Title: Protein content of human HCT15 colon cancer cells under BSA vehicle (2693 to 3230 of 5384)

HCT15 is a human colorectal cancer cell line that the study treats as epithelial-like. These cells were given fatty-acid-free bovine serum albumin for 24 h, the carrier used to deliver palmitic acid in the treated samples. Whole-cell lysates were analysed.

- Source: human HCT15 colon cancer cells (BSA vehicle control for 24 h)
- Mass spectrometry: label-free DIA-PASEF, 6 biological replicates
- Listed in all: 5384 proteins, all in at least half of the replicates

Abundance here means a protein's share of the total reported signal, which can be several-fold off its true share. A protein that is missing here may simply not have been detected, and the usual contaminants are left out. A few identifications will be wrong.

rank,gene,amount (ppm),found_in
2693,CHCHD2P9/CHCHD2,46,6/6
2694,PTP4A2,46,6/6
2695,CGN,46,6/6
2696,GGA3,46,6/6
2697,RANBP9,46,6/6
2698,GLB1,46,6/6
2699,UBIAD1,46,6/6
2700,CTPS2,46,6/6
2701,BACC1,46,6/6
2702,NOL9,46,6/6
2703,POLR2F,46,6/6
2704,VPS33A,46,6/6
2705,SLTM,46,6/6
2706,STXBP1,46,6/6
2707,YAP1,46,6/6
2708,CIP2A,46,6/6
2709,ARHGEF12,46,6/6
2710,ABCC4,46,6/6
2711,RAB11FIP1,46,6/6
2712,EPPK1,46,6/6
2713,PIGU,46,6/6
2714,RBPMS,46,6/6
2715,UBE2L3,46,6/6
2716,ZNG1F/ZNG1C/ZNG1E,46,6/6
2717,DOHH,46,6/6
2718,ELP2,46,6/6
2719,SHC1,45,6/6
2720,NFU1,45,6/6
2721,EPS15L1,45,6/6
2722,KDELR1,45,6/6
2723,HCCS,45,6/6
2724,FADD,45,6/6
2725,MRPL16,45,6/6
2726,ARFGEF2,45,6/6
2727,INTS1,45,6/6
2728,SRBD1,45,6/6
2729,MTOR,45,6/6
2730,MAN2A1,45,6/6
2731,RBM28,45,6/6
2732,UQCC1,45,6/6
2733,NDUFAB1,45,6/6
2734,PRIM2,45,6/6
2735,MID1,45,6/6
2736,DPP9,45,6/6
2737,PVR,45,6/6
2738,FANCD2,45,6/6
2739,HINT2,45,6/6
2740,SCYL2,45,6/6
2741,VPS25,45,6/6
2742,SMAP2,45,6/6
2743,OSBPL9,45,6/6
2744,S100A16,45,6/6
2745,SAP30BP,45,6/6
2746,GTF3C1,45,6/6
2747,PTGFRN,45,6/6
2748,HIBADH,45,6/6
2749,BOLA2,45,6/6
2750,RAB9A,45,6/6
2751,ANAPC5,45,6/6
2752,POLR3B,45,6/6
2753,DDX11,45,6/6
2754,MRPS9,45,6/6
2755,WDR75,45,6/6
2756,TBCD,44,6/6
2757,EGFR,44,6/6
2758,MRPL46,44,6/6
2759,SIRT3,44,6/6
2760,MFAP1,44,6/6
2761,CDK4,44,6/6
2762,STRN3,44,6/6
2763,CSK,44,6/6
2764,RPP38,44,6/6
2765,GOLPH3L,44,6/6
2766,FAHD1,44,6/6
2767,MMUT,44,6/6
2768,KIF4A,44,6/6
2769,MRPL39,44,6/6
2770,TNS3,44,6/6
2771,SIGMAR1,44,6/6
2772,NT5C2,44,6/6
2773,EXT2,44,6/6
2774,UTP15,44,6/6
2775,ALDH6A1,44,6/6
2776,BRAT1,44,6/6
2777,PTDSS2,44,6/6
2778,PEX14,44,6/6
2779,C11orf54,44,6/6
2780,NOL11,44,6/6
2781,RETSAT,44,6/6
2782,GALK1,44,6/6
2783,APLP2,44,6/6
2784,MRPL41,44,6/6
2785,GIPC1,44,6/6
2786,RNASEH2B,44,6/6
2787,IFRD2,44,6/6
2788,TBC1D5,44,6/6
2789,ERC1,44,6/6
2790,AKT1,43,6/6
2791,CDK6,43,6/6
2792,AIP,43,6/6
2793,LRCH1,43,6/6
2794,LZTFL1,43,6/6
2795,LSM8,43,6/6
2796,PHF10,43,5/6
2797,MRPS5,43,6/6
2798,DUS2,43,6/6
2799,XRCC4,43,6/6
2800,B4GALT1,43,6/6
2801,ASAH1,43,6/6
2802,PM20D2,43,6/6
2803,PTK2,43,6/6
2804,STX5,43,6/6
2805,ABRAXAS2,43,6/6
2806,CAMSAP1,43,6/6
2807,RIF1,43,6/6
2808,LSM6,43,6/6
2809,LAMC1,43,6/6
2810,IDH3G,43,6/6
2811,CPSF1,43,6/6
2812,KNSTRN,43,6/6
2813,PDPR,43,6/6
2814,PRKRA,43,6/6
2815,TRIP10,43,6/6
2816,UBLCP1,43,6/6
2817,HLCS,43,6/6
2818,XAB2,43,6/6
2819,LZIC,43,6/6
2820,MRPS18A,43,6/6
2821,INTS3,43,6/6
2822,ZDHHC20,43,5/6
2823,URGCP,43,6/6
2824,DCAF7,43,6/6
2825,SMC5,43,6/6
2826,GBE1,43,6/6
2827,PPWD1,43,6/6
2828,MRPL21,43,6/6
2829,IRF3,43,6/6
2830,EPS8,43,6/6
2831,SELENOT,42,6/6
2832,AARS2,42,6/6
2833,BIRC6,42,6/6
2834,CLASP1,42,6/6
2835,HIP1,42,6/6
2836,PRDX4,42,6/6
2837,PKP3,42,6/6
2838,DNAJC16,42,6/6
2839,CFL2,42,6/6
2840,IFIT5,42,6/6
2841,DHPS,42,6/6
2842,GPKOW,42,6/6
2843,KEAP1,42,6/6
2844,YIPF3,42,6/6
2845,FANCI,42,6/6
2846,PFN2,42,6/6
2847,DNAJB12,42,6/6
2848,DCTN4,42,6/6
2849,RSRC2,42,6/6
2850,ADISSP,42,6/6
2851,PCNT,42,6/6
2852,NUDT16,42,6/6
2853,ERBIN,42,6/6
2854,PITPNA,42,6/6
2855,PRRC2B,42,6/6
2856,GTF2F2,42,6/6
2857,RPS19BP1,42,6/6
2858,C17orf75,42,6/6
2859,SH3BP1,42,6/6
2860,SEC16A,42,6/6
2861,CPD,42,6/6
2862,MED14,42,6/6
2863,GNAQ,42,6/6
2864,SPTY2D1,42,6/6
2865,TPP1,42,6/6
2866,FKBP5,42,6/6
2867,NOL7,42,6/6
2868,TNPO2,42,6/6
2869,ELOA,42,6/6
2870,LIN7C,42,6/6
2871,MON2,42,6/6
2872,ARL6IP1,41,6/6
2873,UBR5,41,6/6
2874,PRPSAP1,41,6/6
2875,WDR74,41,6/6
2876,ELP6,41,6/6
2877,NIPBL,41,5/6
2878,RIOK2,41,6/6
2879,CRNKL1,41,6/6
2880,MGME1,41,6/6
2881,STK39,41,6/6
2882,NELFE,41,6/6
2883,WDR41,41,6/6
2884,DNAAF5,41,6/6
2885,SRPK2,41,6/6
2886,POLD3,41,6/6
2887,ALG1,41,6/6
2888,RPRD1A,41,6/6
2889,AAGAB,41,6/6
2890,FNTB,41,6/6
2891,HDHD2,41,6/6
2892,CCNK,41,6/6
2893,ZNF326,41,6/6
2894,GMFB,41,6/6
2895,CLPB,41,6/6
2896,LRSAM1,41,6/6
2897,DNAJB6,41,6/6
2898,DDX51,41,6/6
2899,NFAT5,41,6/6
2900,FN3K,41,6/6
2901,DHX57,41,6/6
2902,EHHADH,41,6/6
2903,MTERF3,41,6/6
2904,CRTAP,41,6/6
2905,MED23,41,6/6
2906,SLX9,41,6/6
2907,NDUFB9,41,6/6
2908,RNF40,41,6/6
2909,AP1M1,41,6/6
2910,SLC44A2,41,6/6
2911,CRYBG1,41,6/6
2912,POLR2G,41,6/6
2913,UBE3C,41,6/6
2914,CDIPT,40,6/6
2915,ACSL4,40,6/6
2916,MRPS11,40,6/6
2917,PREB,40,6/6
2918,AUP1,40,6/6
2919,RMND1,40,6/6
2920,STX6,40,6/6
2921,AP2A2,40,6/6
2922,NCAPG2,40,6/6
2923,GBA1,40,6/6
2924,PSMD10,40,6/6
2925,GLB1L2,40,6/6
2926,HERC2,40,6/6
2927,YRDC,40,6/6
2928,SNX27,40,6/6
2929,BCL2L13,40,6/6
2930,CMSS1,40,6/6
2931,CD99,40,6/6
2932,CHD1,40,6/6
2933,GATAD2A,40,6/6
2934,IMP4,40,6/6
2935,GINS1,40,6/6
2936,TMED1,40,6/6
2937,RACGAP1,40,6/6
2938,PTGES2,40,6/6
2939,JUND,40,6/6
2940,HIKESHI,40,6/6
2941,PMVK,40,6/6
2942,AIMP2,40,6/6
2943,TAB1,40,6/6
2944,EXOSC2,40,6/6
2945,UBE2R2,40,6/6
2946,CCDC134,40,6/6
2947,CWC22,40,6/6
2948,RPS6KA4,40,6/6
2949,NLE1,40,6/6
2950,LRRC57,40,6/6
2951,UTP4,40,6/6
2952,DCTD,40,6/6
2953,MTX1,40,6/6
2954,BCL2L1,40,6/6
2955,CUTC,40,6/6
2956,MEPCE,40,6/6
2957,USP13,40,5/6
2958,CAPN7,40,6/6
2959,NUP58,39,6/6
2960,RBM26,39,6/6
2961,MPC2,39,6/6
2962,NT5C,39,6/6
2963,DHRS7B,39,6/6
2964,WIPF2,39,6/6
2965,SUN2,39,6/6
2966,HMBS,39,6/6
2967,COG7,39,6/6
2968,PON2,39,6/6
2969,GSK3A,39,6/6
2970,GOSR1,39,6/6
2971,TP53BP1,39,6/6
2972,SPC24,39,6/6
2973,POGLUT3,39,6/6
2974,RREB1,39,6/6
2975,NAF1,39,6/6
2976,OSBPL1A,39,6/6
2977,HTT,39,6/6
2978,COMMD2,39,5/6
2979,NRF1,39,6/6
2980,NOP14,39,6/6
2981,CDC23,39,6/6
2982,CNOT7,39,6/6
2983,EXOC2,39,6/6
2984,NOL8,39,6/6
2985,NCK1,39,6/6
2986,CNOT10,39,6/6
2987,TPBG,39,6/6
2988,SCAF4,39,6/6
2989,ASCC2,39,6/6
2990,NUCKS1,39,6/6
2991,MFSD10,39,6/6
2992,ATE1,39,6/6
2993,MTX2,39,6/6
2994,LSM14B,39,6/6
2995,NT5DC1,39,6/6
2996,PANK4,39,6/6
2997,ZC3HAV1L,39,6/6
2998,WDR26,39,6/6
2999,NARS2,39,6/6
3000,AMFR,39,6/6
3001,TARS2,39,6/6
3002,TMEM192,39,6/6
3003,PLBD2,39,6/6
3004,EIF2D,39,6/6
3005,HMGCR,39,6/6
3006,MTCH1,39,6/6
3007,ABCC1,39,6/6
3008,STX17,39,6/6
3009,BAIAP2L1,39,6/6
3010,SRFBP1,39,6/6
3011,MTMR1,39,6/6
3012,GMPR2,39,6/6
3013,TNFRSF10A,38,6/6
3014,NIT1,38,6/6
3015,VPS13C,38,6/6
3016,DERL2,38,6/6
3017,SEPTIN8,38,6/6
3018,EPS15,38,6/6
3019,PUM3,38,6/6
3020,ZCCHC4,38,6/6
3021,TATDN1,38,6/6
3022,UBR7,38,6/6
3023,CPSF2,38,6/6
3024,MTARC1,38,6/6
3025,FLAD1,38,6/6
3026,ERGIC2,38,5/6
3027,NCOA5,38,6/6
3028,PLBD1,38,6/6
3029,EXOSC1,38,6/6
3030,MYO1D,38,6/6
3031,NFYC,38,6/6
3032,CHID1,38,6/6
3033,TOMM5,38,6/6
3034,GOLM2,38,6/6
3035,RGS10,38,6/6
3036,SELENBP1,38,6/6
3037,CCN1,38,6/6
3038,GIT1,38,6/6
3039,FDXR,38,6/6
3040,CSNK1E,38,6/6
3041,NUDT16L1,38,6/6
3042,MED16,38,6/6
3043,GNPAT,38,6/6
3044,GTF2H2/GTF2H2C,38,6/6
3045,ERI3,38,6/6
3046,ITPK1,38,6/6
3047,LANCL2,38,6/6
3048,CTDSP1,38,5/6
3049,HSF1,38,6/6
3050,MKNK1,38,6/6
3051,TRIM33,38,6/6
3052,TOX4,38,6/6
3053,SLC44A1,38,6/6
3054,LDAH,38,6/6
3055,NDUFA5,38,6/6
3056,NVL,38,6/6
3057,SERF2,38,6/6
3058,MAK16,38,6/6
3059,MAPK9,38,6/6
3060,AATF,38,6/6
3061,TIMELESS,38,6/6
3062,UXT,37,6/6
3063,ANAPC1,37,6/6
3064,MYCBP,37,6/6
3065,STIM1,37,6/6
3066,VPS28,37,6/6
3067,URI1,37,6/6
3068,CUX1,37,6/6
3069,SAAL1,37,6/6
3070,REEP4,37,6/6
3071,SIL1,37,6/6
3072,LDLR,37,6/6
3073,NUBP2,37,6/6
3074,DDX3Y,37,6/6
3075,INTS9,37,6/6
3076,VARS2,37,6/6
3077,CDC42BPG,37,6/6
3078,UBE2C,37,6/6
3079,IKBIP,37,6/6
3080,IRAK4,37,4/6
3081,ARAP1,37,6/6
3082,VPS33B,37,6/6
3083,CC2D1B,37,6/6
3084,UCKL1,37,6/6
3085,MACROH2A2,37,5/6
3086,STRBP,37,6/6
3087,PRPF38B,37,6/6
3088,ACOT1,37,6/6
3089,GCFC2,37,6/6
3090,PTGR2,37,5/6
3091,CLP1,37,6/6
3092,STING1,37,6/6
3093,STAMBP,37,6/6
3094,BPHL,37,6/6
3095,FBXL6,37,6/6
3096,RHPN2,37,6/6
3097,UNC119B,37,6/6
3098,CNOT2,37,6/6
3099,NOL6,37,6/6
3100,FAR1,37,6/6
3101,EML2,37,6/6
3102,STAM,37,6/6
3103,ESYT2,37,6/6
3104,MRPL57,37,6/6
3105,CTSC,37,6/6
3106,THOC3,37,6/6
3107,ITPR3,37,6/6
3108,HAGH,37,6/6
3109,HAX1,37,6/6
3110,SEC11C,37,6/6
3111,SNX4,37,6/6
3112,INTS7,37,6/6
3113,DUS1L,37,6/6
3114,COMMD4,37,6/6
3115,TACSTD2,37,6/6
3116,PDXP,37,6/6
3117,ARHGAP35,37,6/6
3118,SIRT1,37,6/6
3119,POLA1,36,6/6
3120,ACAA1,36,6/6
3121,NTPCR,36,6/6
3122,SUZ12,36,6/6
3123,COG4,36,6/6
3124,ARHGEF7,36,6/6
3125,PQBP1,36,6/6
3126,SNF8,36,6/6
3127,DAG1,36,6/6
3128,TDP2,36,6/6
3129,NF1,36,6/6
3130,FAM136A,36,6/6
3131,NUP35,36,6/6
3132,RPS6KB1,36,6/6
3133,KDM3B,36,6/6
3134,TBC1D24,36,6/6
3135,NUP62,36,6/6
3136,GSPT2,36,6/6
3137,DNTTIP2,36,6/6
3138,MGA,36,5/6
3139,STRN4,36,6/6
3140,BBX,36,6/6
3141,NUDT3,36,6/6
3142,RBM7,36,6/6
3143,RFC1,36,6/6
3144,ORC3,36,6/6
3145,SPEN,36,6/6
3146,POLR1F,36,6/6
3147,TTI2,36,6/6
3148,CEP76,36,6/6
3149,MYO1E,36,6/6
3150,SLC33A1,36,6/6
3151,PAK1IP1,36,6/6
3152,PPP2R5A,36,6/6
3153,MTA3,36,6/6
3154,GSTM4,36,6/6
3155,MED17,36,6/6
3156,C1GALT1,36,6/6
3157,LEMD3,36,6/6
3158,WDR44,36,6/6
3159,WDR4,36,6/6
3160,PLRG1,36,6/6
3161,SCO2,36,6/6
3162,NFKB2,36,6/6
3163,CRK,36,6/6
3164,ASL,35,6/6
3165,BTAF1,35,6/6
3166,RIPK1,35,6/6
3167,POLR3F,35,6/6
3168,NDUFB6,35,6/6
3169,RLIG1,35,6/6
3170,FERMT1,35,6/6
3171,WDR45B,35,6/6
3172,GINS4,35,6/6
3173,NT5DC2,35,6/6
3174,HEBP2,35,6/6
3175,LARP7,35,6/6
3176,EIF1AD,35,6/6
3177,AGO2,35,6/6
3178,HNRNPH2,35,6/6
3179,BMS1,35,6/6
3180,TULP3,35,6/6
3181,CPT1A,35,6/6
3182,MIOS,35,6/6
3183,RDH14,35,6/6
3184,SMPDL3B,35,6/6
3185,EXOC4,35,6/6
3186,TOP3A,35,6/6
3187,THG1L,35,6/6
3188,ATPAF1,35,6/6
3189,ODR4,35,6/6
3190,SDC4,35,6/6
3191,TMEM161A,35,6/6
3192,VPS45,35,6/6
3193,ARIH1,35,6/6
3194,MRPS25,35,6/6
3195,TENT4B,35,6/6
3196,PEF1,35,6/6
3197,TMEM30A,35,6/6
3198,STK3,35,6/6
3199,BNIP1,35,6/6
3200,MEN1,35,6/6
3201,METTL1,35,6/6
3202,ENDOD1,35,6/6
3203,GNG10/DNAJC25,35,6/6
3204,SNRPGP15/SNRPG,35,6/6
3205,FDX1,35,5/6
3206,PIGS,35,6/6
3207,CCDC51,35,6/6
3208,MRPL27,35,6/6
3209,EPN2,35,6/6
3210,DBN1,35,6/6
3211,ATG9A,35,6/6
3212,STX10,35,6/6
3213,HS1BP3,35,6/6
3214,PAK4,35,6/6
3215,CDKN2AIP,35,6/6
3216,TRIP6,35,6/6
3217,POP4,35,6/6
3218,AHR,35,6/6
3219,MT-ND4,35,6/6
3220,CDC40,34,6/6
3221,GGA1,34,6/6
3222,INPP5B,34,6/6
3223,SLC30A7,34,6/6
3224,YLPM1,34,6/6
3225,LPP,34,6/6
3226,CC2D1A,34,6/6
3227,PNKP,34,6/6
3228,WFS1,34,6/6
3229,ATR,34,6/6
3230,CASP7,34,6/6